## PP_1232 Putative beta-barrel assembly-enhancing protease in Pseudomonas putida

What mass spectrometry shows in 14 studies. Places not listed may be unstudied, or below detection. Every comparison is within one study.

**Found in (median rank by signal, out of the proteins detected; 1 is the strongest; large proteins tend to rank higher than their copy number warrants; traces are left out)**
  cultured cells [no. 940 of 2000 (13 studies, middle half 710 to 1300)]

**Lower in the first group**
  L-malate added to D-alanine vs D-alanine alone [engineered Pseudomonas putida KT2440 strain grown in M9 minimal medium]: 1.6x (n=3)
  48 h vs 8 h in tubes [Pseudomonas putida KT2440 engineered strain 2595]: 1.8x (n=3)
  CRISPRi PP_0368+PP_0528+PP_0812 vs control strain [Pseudomonas putida KT2440 CRISPRi strains engineered for isoprenol production]: 1.8x (n=3)
  acetate-evolved clone vs parental strain, both grown in 100 mM acetate [genome-reduced Pseudomonas putida KT2440 SEM1.4 cells grown on acetate minimal medium]: 4.3x (n=4)

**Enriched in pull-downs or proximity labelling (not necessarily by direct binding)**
  PQQ2 probe vs native PQQ [Pseudomonas putida KT2440 cells labeled in situ and enriched on streptavidin]: 2.3x (n=4)